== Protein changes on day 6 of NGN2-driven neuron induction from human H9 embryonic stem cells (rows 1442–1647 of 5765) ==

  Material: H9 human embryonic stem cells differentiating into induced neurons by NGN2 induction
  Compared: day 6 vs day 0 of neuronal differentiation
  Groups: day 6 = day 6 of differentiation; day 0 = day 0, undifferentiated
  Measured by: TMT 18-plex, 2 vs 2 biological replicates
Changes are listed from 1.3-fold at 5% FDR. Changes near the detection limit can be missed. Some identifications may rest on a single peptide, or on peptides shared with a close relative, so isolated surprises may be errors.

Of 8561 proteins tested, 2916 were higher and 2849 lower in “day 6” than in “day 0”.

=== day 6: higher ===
gene,protein_name,fold_change,replicates_agreeing
ARHGEF12,Rho guanine nucleotide exchange factor 12,3-fold,2/2
RABL2B,Rab-like protein 2B,3-fold,2/2
CCDC90B,"Coiled-coil domain-containing protein 90B, mitochondrial",3-fold,2/2
SH3BGRL3,SH3 domain-binding glutamic acid-rich-like protein 3,3-fold,2/2
PTPN4,Tyrosine-protein phosphatase non-receptor type 4,3-fold,2/2
CMTM6,CKLF-like MARVEL transmembrane domain-containing protein 6,3-fold,2/2
GNG7,Guanine nucleotide-binding protein G(I)/G(S)/G(O) subunit gamma-7,3-fold,2/2
HCFC2,Host cell factor 2,3-fold,2/2
ATP2A1,Sarcoplasmic/endoplasmic reticulum calcium ATPase 1,3-fold,2/2
MPPED2,Metallophosphoesterase MPPED2,3-fold,2/2
MPRIP,Myosin phosphatase Rho-interacting protein,3-fold,2/2
FNDC3A,Fibronectin type-III domain-containing protein 3A,3-fold,2/2
NAPB,Beta-soluble NSF attachment protein,3-fold,2/2
ELFN1,Protein ELFN1,3-fold,2/2
KATNAL1,Katanin p60 ATPase-containing subunit A-like 1,3-fold,2/2
LYRM1,LYR motif-containing protein 1,3-fold,2/2
AKR1C1,Aldo-keto reductase family 1 member C1,3-fold,2/2
CA3,Carbonic anhydrase 3,3-fold,2/2
TNC,Tenascin,3-fold,2/2
ACTA1,"Actin, alpha skeletal muscle",3-fold,2/2
HOOK3,Protein Hook homolog 3,3-fold,2/2
DOP1B,Protein DOP1B,3-fold,2/2
SFXN3,Sideroflexin-3,3-fold,2/2
AGPAT4,1-acyl-sn-glycerol-3-phosphate acyltransferase delta,3-fold,2/2
DNAJB4,DnaJ homolog subfamily B member 4,3-fold,2/2
PLCB1,"1-phosphatidylinositol 4,5-bisphosphate phosphodiesterase beta-1",3-fold,2/2
BBS7,BBSome complex member BBS7,3-fold,2/2
NRXN2,Neurexin-2,3-fold,2/2
CSAD,Cysteine sulfinic acid decarboxylase,3-fold,2/2
CAMK2D,Calcium/calmodulin-dependent protein kinase type II subunit delta,3-fold,2/2
LRRC8C,Volume-regulated anion channel subunit LRRC8C,2.9-fold,2/2
ARB2A,Cotranscriptional regulator ARB2A,2.9-fold,2/2
CYB5D2,Neuferricin,2.9-fold,2/2
SSH1,Protein phosphatase Slingshot homolog 1,2.9-fold,2/2
CAMK4,Calcium/calmodulin-dependent protein kinase type IV,2.9-fold,2/2
ABHD14B,Putative protein-lysine deacylase ABHD14B,2.9-fold,2/2
GPC2,Glypican-2,2.9-fold,2/2
TSC22D2,TSC22 domain family protein 2,2.9-fold,2/2
TANGO2,Transport and Golgi organization protein 2 homolog,2.9-fold,2/2
SEZ6L2,Seizure 6-like protein 2,2.9-fold,2/2
GSN,Gelsolin,2.9-fold,2/2
HP1BP3,Heterochromatin protein 1-binding protein 3,2.9-fold,2/2
NFATC4,"Nuclear factor of activated T-cells, cytoplasmic 4",2.9-fold,2/2
CES3,Carboxylesterase 3,2.9-fold,2/2
WRNIP1,ATPase WRNIP1,2.9-fold,2/2
ZNF76,Zinc finger protein 76,2.9-fold,2/2
ZBTB5,Zinc finger and BTB domain-containing protein 5,2.9-fold,2/2
RFTN1,Raftlin,2.9-fold,2/2
HIVEP2,Transcription factor HIVEP2,2.9-fold,2/2
PCGF3,Polycomb group RING finger protein 3,2.9-fold,2/2
SMUG1,Single-strand selective monofunctional uracil DNA glycosylase,2.9-fold,2/2
SPC24,"Isoform of Q8NBT2, Kinetochore protein Spc24",2.9-fold,2/2
SULT1C2,Sulfotransferase 1C2,2.9-fold,2/2
NCOA1,Nuclear receptor coactivator 1,2.9-fold,2/2
CTNS,Cystinosin,2.9-fold,2/2
SMTNL2,Smoothelin-like protein 2,2.9-fold,2/2
FUT11,GDP-fucose protein O-fucosyltransferase 4,2.9-fold,2/2
CROT,Peroxisomal carnitine O-octanoyltransferase,2.9-fold,2/2
HINT2,Adenosine 5'-monophosphoramidase HINT2,2.9-fold,2/2
MAP1B,Microtubule-associated protein 1B,2.9-fold,2/2
APOOL,MICOS complex subunit MIC27,2.9-fold,2/2
GNPDA2,Glucosamine-6-phosphate deaminase 2,2.9-fold,2/2
NAXD,ATP-dependent (S)-NAD(P)H-hydrate dehydratase,2.9-fold,2/2
PACC1,Proton-activated chloride channel,2.9-fold,2/2
PITPNM2,Membrane-associated phosphatidylinositol transfer protein 2,2.9-fold,2/2
OSBPL3,Oxysterol-binding protein-related protein 3,2.9-fold,2/2
ZSCAN20,Zinc finger and SCAN domain-containing protein 20,2.9-fold,2/2
GPD1L,Glycerol-3-phosphate dehydrogenase 1-like protein,2.9-fold,2/2
NT5DC2,5'-nucleotidase domain-containing protein 2,2.9-fold,2/2
WDR47,WD repeat-containing protein 47,2.9-fold,2/2
PDE1C,"Dual specificity calcium/calmodulin-dependent 3',5'-cyclic nucleotide phosphodiesterase 1C",2.9-fold,2/2
TBC1D2B,TBC1 domain family member 2B,2.9-fold,2/2
DERA,Deoxyribose-phosphate aldolase,2.9-fold,2/2
PURG,Purine-rich element-binding protein gamma,2.8-fold,2/2
VAMP2,Vesicle-associated membrane protein 2,2.8-fold,2/2
NID1,Nidogen-1,2.8-fold,2/2
OXSM,"3-oxoacyl-[acyl-carrier-protein] synthase, mitochondrial",2.8-fold,2/2
ANKRD54,Ankyrin repeat domain-containing protein 54,2.8-fold,2/2
TMEM143,Transmembrane protein 143,2.8-fold,2/2
CTBS,Di-N-acetylchitobiase,2.8-fold,2/2
KLHL42,Kelch-like protein 42,2.8-fold,2/2
TTC3,E3 ubiquitin-protein ligase TTC3,2.8-fold,2/2
ACHE,Acetylcholinesterase,2.8-fold,2/2
ITGB1BP1,Integrin beta-1-binding protein 1,2.8-fold,2/2
DENND4A,C-myc promoter-binding protein,2.8-fold,2/2
QPRT,Nicotinate-nucleotide pyrophosphorylase [carboxylating],2.8-fold,2/2
LTBP1,Latent-transforming growth factor beta-binding protein 1,2.8-fold,2/2
ANKRD13A,Ankyrin repeat domain-containing protein 13A,2.8-fold,2/2
CCDC22,Coiled-coil domain-containing protein 22,2.8-fold,2/2
ADCY6,Adenylate cyclase type 6,2.8-fold,2/2
TMX4,Thioredoxin-related transmembrane protein 4,2.8-fold,2/2
STX12,Syntaxin-12,2.8-fold,2/2
NPC2,NPC intracellular cholesterol transporter 2,2.8-fold,2/2
C9orf40,Uncharacterized protein C9orf40,2.8-fold,2/2
LDB1,LIM domain-binding protein 1,2.8-fold,2/2
GDAP1L1,Ganglioside-induced differentiation-associated protein 1-like 1,2.8-fold,2/2
VPS36,Vacuolar protein-sorting-associated protein 36,2.8-fold,2/2
ERCC4,DNA repair endonuclease XPF,2.8-fold,2/2
FUCA2,Plasma alpha-L-fucosidase,2.8-fold,2/2
FARP1,"FERM, ARHGEF and pleckstrin domain-containing protein 1",2.8-fold,2/2
NLGN1,Neuroligin-1,2.8-fold,2/2
ALDH1L2,Mitochondrial 10-formyltetrahydrofolate dehydrogenase,2.8-fold,2/2
MIPOL1,Mirror-image polydactyly gene 1 protein,2.8-fold,2/2

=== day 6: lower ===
gene,description,fold_change,replicates_agreeing
SRXN1,Sulfiredoxin-1,2.7-fold,2/2
ALDOA,Fructose-bisphosphate aldolase A,2.7-fold,2/2
AK6,Adenylate kinase isoenzyme 6,2.7-fold,2/2
ZDHHC9,Palmitoyltransferase ZDHHC9,2.7-fold,2/2
RCN3,Reticulocalbin-3,2.7-fold,2/2
MYO1E,Unconventional myosin-Ie,2.7-fold,2/2
ZHX2,Zinc fingers and homeoboxes protein 2,2.7-fold,2/2
AOX1,Aldehyde oxidase,2.7-fold,2/2
CLIC1,Chloride intracellular channel protein 1,2.7-fold,2/2
CTDSPL,CTD small phosphatase-like protein,2.7-fold,2/2
SLC20A1,Sodium-dependent phosphate transporter 1,2.7-fold,2/2
NME2,Nucleoside diphosphate kinase B,2.7-fold,2/2
IQGAP1,Ras GTPase-activating-like protein IQGAP1,2.7-fold,2/2
RPL9,Large ribosomal subunit protein uL6,2.7-fold,2/2
ZCCHC7,Zinc finger CCHC domain-containing protein 7,2.7-fold,2/2
CAMSAP3,Calmodulin-regulated spectrin-associated protein 3,2.7-fold,2/2
COBL,Protein cordon-bleu,2.7-fold,2/2
CHAF1B,Chromatin assembly factor 1 subunit B,2.7-fold,2/2
RESF1,Retroelement silencing factor 1,2.7-fold,2/2
DDX27,Probable ATP-dependent RNA helicase DDX27,2.7-fold,2/2
RPF2,Ribosome production factor 2 homolog,2.7-fold,2/2
PRMT3,Protein arginine N-methyltransferase 3,2.7-fold,2/2
PES1,Pescadillo homolog,2.7-fold,2/2
PARD6B,Partitioning defective 6 homolog beta,2.7-fold,2/2
SLX9,Ribosome biogenesis protein SLX9 homolog,2.7-fold,2/2
GNL3L,Guanine nucleotide-binding protein-like 3-like protein,2.7-fold,2/2
HSPA9,"Stress-70 protein, mitochondrial",2.7-fold,2/2
CENPH,Centromere protein H,2.7-fold,2/2
PUSL1,tRNA pseudouridine synthase-like 1,2.7-fold,2/2
ARHGEF10,Rho guanine nucleotide exchange factor 10,2.6-fold,2/2
ETV6,Transcription factor ETV6,2.6-fold,2/2
CCNB2,G2/mitotic-specific cyclin-B2,2.6-fold,2/2
VASN,Vasorin,2.6-fold,2/2
EMB,Embigin,2.6-fold,2/2
SNAPC4,snRNA-activating protein complex subunit 4,2.6-fold,2/2
ESF1,ESF1 homolog,2.6-fold,2/2
SDAD1,Protein SDA1 homolog,2.6-fold,2/2
SRFBP1,Serum response factor-binding protein 1,2.6-fold,2/2
HMGA2,High mobility group protein HMGI-C,2.6-fold,2/2
TCOF1,Treacle protein,2.6-fold,2/2
RPS25,Small ribosomal subunit protein eS25,2.6-fold,2/2
NUFIP1,FMR1-interacting protein NUFIP1,2.6-fold,2/2
CHDH,"Choline dehydrogenase, mitochondrial",2.6-fold,2/2
PCDHGB7,Protocadherin gamma-B7,2.6-fold,2/2
ITGA2,Integrin alpha-2,2.6-fold,2/2
NEU3,Sialidase-3,2.6-fold,2/2
ECPAS,Proteasome adapter and scaffold protein ECM29,2.6-fold,2/2
PUS7,Pseudouridylate synthase 7 homolog,2.6-fold,2/2
TRIP10,Cdc42-interacting protein 4,2.6-fold,2/2
BPTF,Nucleosome-remodeling factor subunit BPTF,2.6-fold,2/2
BTF3,Transcription factor BTF3,2.6-fold,2/2
WDR36,WD repeat-containing protein 36,2.6-fold,2/2
NUFIP2,FMR1-interacting protein NUFIP2,2.6-fold,2/2
LSG1,Large subunit GTPase 1 homolog,2.6-fold,2/2
SPEG,Striated muscle preferentially expressed protein kinase,2.6-fold,2/2
KNSTRN,Small kinetochore-associated protein,2.6-fold,2/2
NFXL1,NF-X1-type zinc finger protein NFXL1,2.6-fold,2/2
DUSP16,Dual specificity protein phosphatase 16,2.6-fold,2/2
C12orf60,Uncharacterized protein C12orf60,2.6-fold,2/2
CUTC,Copper homeostasis protein cutC homolog,2.6-fold,2/2
RBMXL1,"RNA binding motif protein, X-linked-like-1",2.6-fold,2/2
TRMT1,tRNA (guanine(26)-N(2))-dimethyltransferase,2.6-fold,2/2
GRWD1,Glutamate-rich WD repeat-containing protein 1,2.6-fold,2/2
B4GALT4,"Beta-1,4-galactosyltransferase 4",2.6-fold,2/2
BCCIP,BRCA2 and CDKN1A-interacting protein,2.6-fold,2/2
ARMC6,Armadillo repeat-containing protein 6,2.6-fold,2/2
ORC2,Origin recognition complex subunit 2,2.6-fold,2/2
NCL,Nucleolin,2.6-fold,2/2
SPAG5,Sperm-associated antigen 5,2.6-fold,2/2
ADAT3,Probable inactive tRNA-specific adenosine deaminase-like protein 3,2.6-fold,2/2
UQCRQ,Cytochrome b-c1 complex subunit 8,2.6-fold,2/2
DCAF13,DDB1- and CUL4-associated factor 13,2.6-fold,2/2
PIK3AP1,Phosphoinositide 3-kinase adapter protein 1,2.6-fold,2/2
HSD17B4,Peroxisomal multifunctional enzyme type 2,2.6-fold,2/2
RPUSD2,Pseudouridylate synthase RPUSD2,2.6-fold,2/2
GMNN,Geminin,2.6-fold,2/2
AMD1,S-adenosylmethionine decarboxylase proenzyme,2.6-fold,2/2
PLEKHB2,Pleckstrin homology domain-containing family B member 2,2.6-fold,2/2
PLEKHA7,"Isoform of Q6IQ23, Pleckstrin homology domain-containing family A member 7",2.6-fold,2/2
SGO2,Shugoshin 2,2.6-fold,2/2
RIN1,Ras and Rab interactor 1,2.6-fold,2/2
RAB11FIP1,Rab11 family-interacting protein 1,2.6-fold,2/2
DNMT1,DNA (cytosine-5)-methyltransferase 1,2.6-fold,2/2
ZCCHC9,Zinc finger CCHC domain-containing protein 9,2.6-fold,2/2
TBL3,Transducin beta-like protein 3,2.6-fold,2/2
TUBB2B,Tubulin beta-2B chain,2.6-fold,2/2
PSMG4,Proteasome assembly chaperone 4,2.6-fold,2/2
CLSTN1,Calsyntenin-1,2.6-fold,2/2
ATL3,Atlastin-3,2.6-fold,2/2
JAK1,Tyrosine-protein kinase JAK1,2.6-fold,2/2
MELK,Maternal embryonic leucine zipper kinase,2.5-fold,2/2
NOL7,U3 small nucleolar RNA-associated protein NOL7,2.5-fold,2/2
ZNF687,Zinc finger protein 687,2.5-fold,2/2
DNMT3A,DNA (cytosine-5)-methyltransferase 3A,2.5-fold,2/2
ZYX,Zyxin,2.5-fold,2/2
TARS1,"Threonine--tRNA ligase 1, cytoplasmic",2.5-fold,2/2
PAPSS2,Bifunctional 3'-phosphoadenosine 5'-phosphosulfate synthase 2,2.5-fold,2/2
IPMK,Inositol polyphosphate multikinase,2.5-fold,2/2
UBE2G1,Ubiquitin-conjugating enzyme E2 G1,2.5-fold,2/2
NHP2,H/ACA ribonucleoprotein complex subunit 2,2.5-fold,2/2
TROAP,Tastin,2.5-fold,2/2
CC2D1A,Coiled-coil and C2 domain-containing protein 1A,2.5-fold,2/2
TNIP2,TNFAIP3-interacting protein 2,2.5-fold,2/2